# Histone acetyltransferase type B catalytic subunit (Hat1) in Mus musculus

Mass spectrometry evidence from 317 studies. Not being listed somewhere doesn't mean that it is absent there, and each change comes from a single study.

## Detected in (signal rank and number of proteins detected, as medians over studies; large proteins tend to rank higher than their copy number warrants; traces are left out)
• activated CD4+ T cells	no. 320 of 4600 (2 studies, 260 to 380)
• gastruloids	no. 360 of 5000 (1 study)
• CGR8 cells	no. 410 of 6000 (1 study)
• spermatocytes	no. 460 of 7000 (1 study)
• spermatogonia	no. 440 of 5900 (2 studies, 350 to 530)
• retinal progenitor cells	no. 410 of 4700 (1 study)
• embryonic stem cells	no. 580 of 4900 (26 studies, middle half 380 to 810)
• fetal liver HSPCs	no. 520 of 3800 (1 study)
• bone marrow inflammatory monocytes	no. 710 of 6700 (1 study)
• blood progenitor cells	no. 880 of 8300 (1 study)
• head	no. 740 of 5800 (1 study)
• blastocyst	no. 660 of 4200 (5 studies, 600 to 1700)
• N9 microglia	no. 840 of 6300 (1 study)
• anterior presomitic mesoderm	no. 930 of 7500 (1 study)
• T-cell blasts	no. 690 of 4100 (1 study)
• somites	no. 940 of 7500 (1 study)
• small cell lung cancer cells	no. 830 of 5700 (1 study)
• posterior presomitic mesoderm	no. 950 of 7400 (1 study)
• E0771 cells	no. 880 of 6000 (1 study)
• germinal vesicle oocytes	no. 720 of 3800 (2 studies, 570 to 860)
• Hoxb8 progenitor cells	no. 830 of 4800 (1 study)
• lung adenocarcinoma cells	no. 900 of 5500 (1 study)
• thymus	no. 1100 of 7800 (3 studies, 780 to 2100)
• GT1-7 cells	no. 800 of 3700 (1 study)
• neural progenitor cells	no. 650 of 2400 (3 studies, 610 to 910)
• activated splenocytes	no. 960 of 5000 (1 study)
• metaphase II oocytes	no. 560 of 1600 (1 study)
• late 1-cell embryo	no. 1000 of 5200 (2 studies, 690 to 1300)
• MII oocytes	no. 1000 of 5200 (3 studies, 720 to 1100)
• T cells	no. 1200 of 6800 (2 studies)
• MEF cells	no. 1000 of 5100 (1 study)
• CLU177 cells	no. 940 of 4100 (1 study)
• MutuDC cells	no. 1200 of 6400 (1 study)
• pluripotent stem cells	no. 1200 of 7000 (1 study)
• late 2-cell embryo	no. 1100 of 5200 (2 studies, 710 to 1400)
• NIH-3T3 cells	no. 1000 of 4600 (6 studies, 580 to 1600)
• immortalized macrophages	no. 1100 of 4900 (1 study)
• BV-2 cells	no. 1200 of 6100 (4 studies, 840 to 1500)
• muscle satellite cells	no. 800 of 2700 (1 study)
• embryonic fibroblasts	no. 1200 of 5900 (22 studies, middle half 820 to 2000)
• Hepa 1-6 cells	no. 1200 of 6100 (2 studies)
• CD8+ T cells	no. 1300 of 6500 (15 studies, middle half 950 to 2000)
• neural stem cells	no. 990 of 4000 (3 studies, 600 to 1800)
• neocortex	no. 1100 of 5100 (1 study)
• muscle stem cells	no. 1300 of 6900 (1 study)
• MPC3 cells	no. 810 of 2500 (1 study)
• immortalized bone marrow-derived macrophages	no. 1200 of 5100 (3 studies, 710 to 1500)
• CT26 cells	no. 770 of 2100 (1 study)
• tail tendon	no. 820 of 2300 (1 study)
• hematopoietic progenitor cells	no. 1400 of 6600 (1 study)
• spinal cord neural stem cells	no. 1300 of 5400 (1 study)
• Ba/F3 cells	no. 1200 of 4900 (3 studies, 1100 to 1600)
• IMG microglial cells	no. 1500 of 7700 (2 studies, 890 to 2200)
• embryo head	no. 1500 of 7400 (1 study)
• activated B cells	no. 1600 of 7800 (2 studies, 1400 to 1700)
• activated T cells	no. 840 of 2300 (1 study)
• round spermatids	no. 1400 of 6100 (2 studies, 1100 to 1700)
• AML cells	no. 1400 of 5600 (1 study)
• cytotoxic T cells	no. 1500 of 6600 (5 studies, 1400 to 1500)
• bone marrow pro/pre-B cells	no. 1200 of 4200 (1 study)
• oocytes and preimplantation embryos	no. 950 of 2600 (1 study)
• mammary tumor cells	no. 970 of 2700 (1 study)
• γδT17 cells	no. 1500 of 6100 (1 study)
• embryo	no. 1400 of 5400 (2 studies, 750 to 2000)
• 2-cell embryo	no. 810 of 1800 (2 studies, 570 to 1100)
• cardiac outflow tract	no. 1500 of 6200 (1 study)
• CD4+ T cells	no. 1600 of 7100 (7 studies, 1100 to 4500)
• 1-cell embryo	no. 890 of 2000 (2 studies, 560 to 1200)
• lymph node T cells	no. 1700 of 7000 (1 study)
• pre-B cells	no. 1100 of 3000 (2 studies, 950 to 1300)
• oocytes	no. 1100 of 2800 (6 studies, 660 to 1300)
• morula	no. 1000 of 2400 (4 studies, 610 to 1400)
• C2C12 myoblasts	no. 870 of 1700 (1 study)
• MIN6 cells	no. 1600 of 5600 (2 studies, 1400 to 1700)
• mini-oocytes	no. 1700 of 6000 (1 study)
• spinal cord macrophages	no. 2000 of 8400 (1 study)
• 4-cell embryo	no. 920 of 1700 (4 studies, 550 to 1400)
• ML-1 cells	no. 1900 of 7000 (1 study)
• Th2 cells	no. 1900 of 7200 (2 studies, 1200 to 2600)
• Pfa1 embryonic fibroblasts	no. 990 of 1900 (1 study)
• testis	no. 1600 of 5200 (7 studies, 1000 to 2400)
• pancreatic epithelial cells	no. 1700 of 5400 (1 study)
• bEnd.3 cells	no. 1700 of 5300 (2 studies, 900 to 2500)
• BMA3.1A7 cells	no. 1700 of 5500 (1 study)
• kidney medullary cells	no. 1500 of 4200 (1 study)
• preCFU-E bone marrow progenitors	no. 1600 of 4400 (1 study)
• bone marrow	no. 1600 of 4400 (4 studies, 1400 to 2500)
• neuroblastoma tumor	no. 2200 of 8200 (2 studies, 1400 to 2900)
• LM3 cells	no. 1800 of 5800 (1 study)
• NSC-34 cells	no. 1900 of 6300 (1 study)
• 8-cell embryo	no. 1000 of 1900 (4 studies, 600 to 1300)
• Pfa1 cells	no. 1500 of 4100 (1 study)
• RAW264.7 cells	no. 1800 of 5100 (4 studies, 1100 to 2200)
• lung tumor	no. 1700 of 5000 (2 studies, 1600 to 1900)
• spleen	no. 2100 of 7500 (9 studies, middle half 1400 to 3000)
• LLC cells	no. 1800 of 5500 (1 study)
• colon epithelial cells	no. 2000 of 6200 (2 studies, 1000 to 3000)
• mIMCD-3 cells	no. 1800 of 5100 (2 studies, 1700 to 1900)
• bone marrow-derived macrophages	no. 2000 of 6200 (6 studies, 910 to 3100)
• Hoxb8-FL cells	no. 1300 of 2600 (1 study)
• KPK cells	no. 1500 of 3700 (1 study)
• fibroblasts	no. 2100 of 6400 (2 studies, 810 to 3300)
• preMegE bone marrow progenitors	no. 1700 of 4200 (1 study)
• J774A.1 cells	no. 2000 of 5900 (1 study)
• cancer-associated fibroblasts	no. 2000 of 5500 (1 study)
• primary myoblasts	no. 1900 of 5000 (2 studies, 1000 to 2800)
• leukemia stem cells	no. 2100 of 6100 (2 studies, 1800 to 2500)
• Th17 cells	no. 1800 of 4600 (2 studies, 1300 to 2300)
• full-grown oocytes	no. 1600 of 3200 (2 studies, 1500 to 1600)
• bone marrow monocytes	no. 1800 of 4100 (1 study)
• naive CD8+ T cells	no. 1900 of 4700 (2 studies, 1300 to 2400)
• B cells	no. 2300 of 6800 (2 studies, 2100 to 2500)
• Neuro-2a cells	no. 2400 of 7200 (2 studies, 1600 to 3200)
• paw skin	no. 2400 of 6900 (2 studies, 2300 to 2500)
• B16 cells	no. 2200 of 5600 (1 study)
• embryonic cerebral cortex	no. 2400 of 6200 (2 studies, 1800 to 2900)
• RAW264.7 cells (Mus musculus with Streptococcus suis)	no. 1600 of 2800 (1 study)
• ovary	no. 2700 of 7900 (1 study)
• Hoxb8-derived neutrophils	no. 1900 of 3900 (1 study)
• iKras PDAC cells	no. 2200 of 5100 (1 study)
• MH22a cells	no. 2500 of 6300 (1 study)
• C2C12 cells	no. 2500 of 6100 (2 studies, 1800 to 3200)
• forebrain excitatory neurons	no. 2200 of 4700 (1 study)
• granulosa cells	no. 1800 of 3200 (1 study)
• AML12 cells	no. 2100 of 4100 (3 studies, 1800 to 2500)
• pancreatic cancer organoids	no. 2400 of 5100 (1 study)
• colon (Mus musculus with Citrobacter rodentium)	no. 2300 of 4700 (1 study)
• intestinal organoids	no. 2500 of 5300 (2 studies, 1500 to 3500)
• pericytes	no. 2400 of 5000 (1 study)
• cortical astrocytes	no. 2900 of 6500 (1 study)
• bone marrow neutrophils	no. 2300 of 4100 (2 studies, 2000 to 2500)
• NCU10K cells	no. 2200 of 3600 (1 study)
• colon	no. 3300 of 8200 (4 studies, 1700 to 4600)
• preosteoclasts	no. 2800 of 5600 (1 study)
• spleen B cells	no. 2900 of 5900 (2 studies, 2800 to 2900)
• spinal cord stem cell cultures	no. 2600 of 4900 (1 study)
• lineage-negative bone marrow cells	no. 2400 of 4000 (1 study)
• retina	no. 3000 of 6500 (2 studies, 2500 to 3500)
• back skin	no. 2300 of 3600 (1 study)
• cortical cultures	no. 2500 of 4200 (1 study)
• kidney	no. 3000 of 5900 (4 studies, 1800 to 3600)
• lung	no. 3400 of 7500 (2 studies, 3100 to 3600)
• cortical neurons	no. 2800 of 5200 (4 studies, 2000 to 3600)
• bone marrow-derived dendritic cells	no. 2200 of 3200 (1 study)
• cortical cultures (Mus musculus with Human alphaherpesvirus 1)	no. 2500 of 4100 (1 study)
• cortical neurons (Mus musculus with West Nile virus)	no. 2800 of 4800 (1 study)
• ileum	no. 3100 of 6100 (1 study)
• intestinal epithelial cells	no. 3400 of 7300 (1 study)
• osteoclasts	no. 2300 of 3400 (1 study)
• forearm bone	no. 3200 of 6400 (1 study)
• pancreatic cancer cells	no. 3400 of 7100 (1 study)
• pelvis	no. 3200 of 6100 (1 study)
• femur	no. 3300 of 6200 (1 study)
• stomach	no. 3900 of 8000 (2 studies, 3200 to 4600)
• blood myeloid cells	no. 3400 of 6000 (1 study)
• B16-F10 cells	no. 3800 of 7400 (1 study)
• calvaria	no. 3000 of 4600 (1 study)
• distal colon	no. 3500 of 6000 (1 study)
• marginal zone B cells	no. 3200 of 4900 (1 study)
• splenic marginal zone B cells	no. 3200 of 4900 (1 study)
• hepatoma cells	no. 4200 of 8600 (1 study)
• heart left ventricle	no. 3300 of 5000 (1 study)
• liver	no. 4000 of 6900 (10 studies, middle half 3400 to 4400)
• proximal colon	no. 3700 of 5900 (1 study)
• intestine	no. 4300 of 7800 (2 studies, 4000 to 4600)
• gonadal white adipocytes	no. 4400 of 7600 (1 study)
• diaphragm	no. 4000 of 6100 (1 study)
• tenocytes	no. 4100 of 6200 (1 study)
• cultured microglia	no. 4400 of 7000 (1 study)
• small intestine	no. 4400 of 6900 (1 study)
• pancreatic islets	no. 5300 of 8500 (2 studies, 4900 to 5700)
• hippocampal neurons	no. 5400 of 8000 (1 study)
• thalamus	no. 6100 of 8800 (1 study)
• primary neurons	no. 6200 of 9200 (1 study)

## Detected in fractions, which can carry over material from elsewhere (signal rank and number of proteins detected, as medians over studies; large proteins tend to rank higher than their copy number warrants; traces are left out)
• embryonic stem cells, chromatin	no. 400 of 3900 (4 studies, 260 to 820)
• embryonic stem cells, cytosol	no. 400 of 3300 (1 study)
• early differentiated embryonic stem cells, chromatin	no. 460 of 4200 (1 study)
• epiblast stem cells, chromatin	no. 450 of 4000 (1 study)
• bone marrow, cytoplasm	no. 1000 of 7300 (1 study)
• stem cells, chromatin	no. 850 of 4300 (1 study)
• MH-S cells, extracellular vesicles	no. 900 of 4300 (1 study)
• embryonic stem cells, nucleus	no. 1100 of 5400 (2 studies, 580 to 1600)
• mesothelial cells, cytosol	no. 960 of 4200 (1 study)
• E0771 LM2 cells, plasma membrane	no. 970 of 3300 (1 study)
• pluripotent stem cells, chromatin	no. 1300 of 5600 (1 study)
• bone marrow, membranes	no. 2300 of 8900 (1 study)

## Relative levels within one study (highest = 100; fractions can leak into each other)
• thymus 100, spleen 36
• BV-2 cells 100, cultured microglia 6, microglia 5
• bone marrow 100, spleen 71, small intestine 59, large intestine 28, down to lung 16
• paw skin 100, dorsal spinal cord 12, dorsal root ganglion 9
• fractions of neural stem cells: cytosol 100, whole 55, nucleus 8
• fractions of 4T1 cells: blebbisomes 100, small extracellular vesicles 100, large extracellular vesicles 78, 2800 g pellet 23

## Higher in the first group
• LPS + IL-4 stimulation vs naive — primary B cells from mouse lymph nodes, activated in culture — 2.8x (n=3)
• activated vs naive — primary B cells from mouse lymph nodes — 3.7x (n=3)
• LPS and IL-4 (24 h) vs naive — CD19+ B cells sorted from lymph nodes of adult C57BL/6 mice — 2.3x (n=3)
• anti-CD40 (40 h) vs naive — B cells purified from lymph nodes of adult C57BL/6 mice — 1.8x (n=3)
• anti-CD40 + IL-4 (40 h) vs naive — B cells purified from lymph nodes of adult C57BL/6 mice — 3x (n=3)
• anti-IgM (40 h) vs naive — B cells purified from lymph nodes of adult C57BL/6 mice — 4.7x (n=3)
• anti-IgM + anti-CD40 (40 h) vs naive — B cells purified from lymph nodes of adult C57BL/6 mice — 5.5x (n=3); this study has 2 more such comparisons
• LPS (10 ng/ml, 24 h) vs untreated — bone marrow-derived macrophages differentiated in vitro with M-CSF from C57BL/6J mice — 1.6x (n=4)
• Candida albicans infection (5 days) vs PBS injection — flow-sorted bone marrow neutrophils of adult mice — 1.7x (n=3)
• CD3/CD28 stimulation for 48 h vs not stimulated, Foxk1 knockout — CD8+ T cells from wild-type mice — 6.8x (n=4)
• DSS colitis day 10 vs healthy — decellularized extracellular matrix of colon from mice — 1.8x (n=5)
• wild-type C. rodentium-attached cells (6 dpi) vs uninfected — EpCAM+ colonic epithelial cells sorted from distal colon of C57BL/6 mice — 2.1x (n=3)
• CRM12 C. rodentium-attached cells (6 dpi) vs uninfected — EpCAM+ colonic epithelial cells sorted from distal colon of C57BL/6 mice — 1.7x (n=3)
• C. rodentium-attached vs non-attached cells, CRM12 infection at 6 dpi — EpCAM+ colonic epithelial cells sorted from distal colon of C57BL/6 mice — 1.3x (n=3)
• day 3 vs day 0 of reprogramming, CYLD-deficient — mouse embryonic fibroblasts and early iPSC colonies during reprogramming with Yamanaka factors — 1.7x (n=3)
• LPS (24 h) vs untreated — immortalized mouse macrophages (wild type) — 1.6x (n=3)
• LPS (24 h) vs untreated, in MARCKS knockout cells — immortalized mouse macrophages with CRISPR MARCKS knockout — 1.6x (n=3)
• wild-type Citrobacter rodentium infection vs uninfected — intestinal epithelial cells isolated from the colon of mice — 1.7x (n=2)
• CDAHFD vs regular chow — liver of mice — 1.7x (n=6)
• CCl4 vs olive oil control — liver of male C57BL/6 mice — 2.1x (n=3)
• 24 h activation with anti-CD3/CD28 vs resting, young mice — naive CD4+ T cells purified from spleens of mice — 42x (n=3)
• cerulein-induced acute pancreatitis vs sham — pancreas of mice — 2.2x (n=6)
• siRNA knockdown vs negative control siRNA — cultured NG2-positive pericytes from mouse skin — 1.6x (n=3)
• Pkp2 conditional knockout vs control — right ventricle of mice — 1.4x (n=5)
• activated (CD11a-positive) vs control (CD11a-negative) CD4+ T cells, in wild-type mice — flow-sorted splenic CD4+ T cells from Plasmodium chabaudi-infected mice at day 6 of infection — 6.6x (n=3)
• activated (CD11a-positive) vs control (CD11a-negative) CD4+ T cells, in P2rx7 knockout mice — flow-sorted splenic CD4+ T cells from Plasmodium chabaudi-infected mice at day 6 of infection — 7.4x (n=3)
• Stat3 S727 mutant vs wild type — in vitro differentiated Th17 T cells from mouse — 2.3x (n=4)

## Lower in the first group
• MYCi361 vs untreated, both activated — primary B cells from mouse lymph nodes — 1.9x (n=3)
• CYLD-deficient vs wild-type, day 3 of reprogramming — mouse embryonic fibroblasts and early iPSC colonies during reprogramming with Yamanaka factors — 1.8x (n=3)
• Ctu1 knockout vs control, both with 50 nM rapamycin — mouse EPP2 pancreatic cancer cells with doxycycline-induced Cas9 — 1.6x (n=5)
• Elp3 knockout vs control, both with 50 nM rapamycin — mouse EPP2 pancreatic cancer cells with doxycycline-induced Cas9 — 1.7x (n=5)
• 50 nM rapamycin (40 h) vs DMSO in Ctu1 knockout cells — mouse EPP2 pancreatic cancer cells with doxycycline-induced Cas9 — 1.6x (n=5)
• 50 nM rapamycin (40 h) vs DMSO in Elp3 knockout cells — mouse EPP2 pancreatic cancer cells with doxycycline-induced Cas9 — 1.7x (n=5)
• day 4 neutrophils vs day 0 progenitors, control cells — neutrophils differentiated from mouse Hoxb8 cells for 4 days vs mouse Hoxb8 cell-derived progenitors, before differentiation — 2.6x (n=3)
• differentiated enterocyte-like state (Wnt inhibition with IWP-2) vs crypt-like state (Wnt stimulation with CHIR99021) — mini-gut organoids grown from mouse Lgr5+ intestinal stem cells in Matrigel — 3.9x (n=3)
• differentiated (Wnt inhibition, IWP-2) vs crypt-like (Wnt stimulation, CHIR99021) — mini-gut organoids grown in Matrigel from mouse Lgr5+ intestinal stem cells — 3.9x (n=3)
• 4 weeks vs 1 week of age — kidney of C57BL/6J mice — 2.2x (n=10)
• Slc33a1 knockout with empty vector vs Slc33a1 cDNA add-back — Slc33a1 knockout KPK mouse lung cancer cells — 1.3x (n=3)
• postnatal day 1 vs embryonic day 15.5, wild type — whole lenses of postnatal day 1 C57BL/6J mice vs whole lenses of embryonic day 15.5 C57BL/6J mice — 1.5x (n=3)
• NPLC0393 vs no NPLC0393, both with CCl4 — liver of male C57BL/6 mice — 1.8x (n=3)
• 4 weeks vs 1 week of age — liver of C57BL/6J mice — 2.4x (n=10)
• IL-4 vs untreated — cultured primary mouse mast cells — 1.7x (n=4)
• IgE and IL-4 vs untreated — cultured primary mouse mast cells — 1.7x (n=4)
• IgE, IL-4 and IL-33 vs untreated — cultured primary mouse mast cells — 1.9x (n=4)
• E15.5 vs E14 — neocortex lysate of CD-1 mice — 2.3x (n=3)
• P0 vs E17 — neocortex lysate of CD-1 mice — 2x (n=3)
• cycloheximide vs control — mouse NIH/3T3 fibroblasts — 1.9x (n=4)
• ERK inhibitor (24 h) vs DMSO — primary myoblasts isolated from mouse gastrocnemius muscle and expanded in culture — 2.5x (n=3)
• zygotene vs leptotene spermatocytes — sorted male germ cells from mouse testis — 1.7x (n=3)
• early diplotene vs late pachytene spermatocytes — sorted male germ cells from mouse testis — 1.8x (n=3)
• 4 weeks vs 1 week of age — spleen of C57BL/6J mice — 2x (n=10)
• 8 weeks vs 4 weeks of age — spleen of C57BL/6J mice — 1.6x (n=10)
• Stra8-Cre Rnu11 (U11 snRNA) knockout vs control — testes of postnatal day 14 mice — 1.5x (n=3)

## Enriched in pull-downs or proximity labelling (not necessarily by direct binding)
• CD5-OST pull-down vs wild-type control pull-down, not stimulated — Strep-Tactin pull-downs from short-term expanded primary CD4+ T cells of mice — 2.1x (n=3)
• CD5-OST pull-down vs wild-type control pull-down, anti-CD3 and anti-CD4 stimulation for 30 s — Strep-Tactin pull-downs from short-term expanded primary CD4+ T cells of mice — quantified only in CD5 30 s (n=3)
• CD5-OST pull-down vs wild-type control pull-down, anti-CD3 and anti-CD4 stimulation for 120 s — Strep-Tactin pull-downs from short-term expanded primary CD4+ T cells of mice — 4x (n=3)
• CD5-OST pull-down vs wild-type control pull-down, anti-CD3 and anti-CD4 stimulation for 300 s — Strep-Tactin pull-downs from short-term expanded primary CD4+ T cells of mice — 3x (n=3)
• Tim-3-OST pull-down vs wild-type control pull-down, pervanadate for 30 s — Strep-Tactin pull-downs from expanded primary CD4+ T cells of mice — quantified only in Tim-3 30 s (n=3)
• AP-2α pull-down vs control IgG — anti-AP-2α pull-downs from embryonic mouse telencephalon (cortex) lysates vs anti-IgG pull-downs from embryonic mouse telencephalon (cortex) lysates — quantified only in AP-2α pull-down (n=5)
• EdU pulse-chase (2 h) vs DMSO control with 2 h chase — streptavidin pull-downs of EdU-labelled DNA-bound proteins from murine polyomavirus-infected C57 mouse embryonic fibroblasts — 12x (n=5)
• wild-type Morc3-3xFLAG rescue pull-down vs untagged control pull-down — anti-FLAG pull-downs from crosslinked chromatin of mouse embryonic stem cells — quantified only in Morc3 wt rescue (n=3)
• TET1 pull-down from wild-type cells vs Tet1 knockout cells — anti-TET1 ChIP-MS pull-downs from mouse embryonic stem cells grown in serum plus LIF — 3x (n=3)
• anti-ESRRB IP vs control antibody IP, asynchronous cells — control-antibody and anti-ESRRB chromatin immunoprecipitates from crosslinked mouse E14 embryonic stem cells — quantified only in Asyn ESRRB IP (n=3)

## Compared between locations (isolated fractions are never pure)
• CD11b-high vs CD11b-low precursors, both from control mice — Mus musculus bone marrow monocytes — 1.6x lower (n=4)
• BFP-positive vs reporter-negative cells — FACS-sorted cells from mouse embryonic stem cell-derived gastruloids — 1.8x higher (n=3)
• Lgr5-high cells vs Lgr5-low cells — Mus musculus — 1.6x higher (n=12)
• nucleus vs whole cell input — mouse neural stem cells — 6.7x lower (n=4)
• nucleus vs cytosol — mouse neural stem cells — 13x lower (n=4)
• pDC vs cDC1 — Mus musculus — 2.2x lower (n=4)
• pDC vs cDC2 — Mus musculus — 2x lower (n=4)
• TIS vs parental cell lysate — Mus musculus T-cell blasts — 42x lower (n=3)
• exosomes vs parental cell lysate — Mus musculus T-cell blasts — 28x lower (n=3)
• TIS vs parental cell lysate — Mus musculus T-cell blasts — 27x lower (n=3)
• exosomes vs parental cell lysate — Mus musculus T-cell blasts — 2.1x lower (n=3)
• thymus vs spleen — Mus musculus — 2.5x higher (n=3)

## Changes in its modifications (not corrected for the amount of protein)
• S358 phosphorylation (Q8BY71): Fgfr2 lacking exon 18 overexpression vs GFP — mouse NMuMG mammary epithelial cells stably expressing the indicated construct — 2.1x lower (n=4)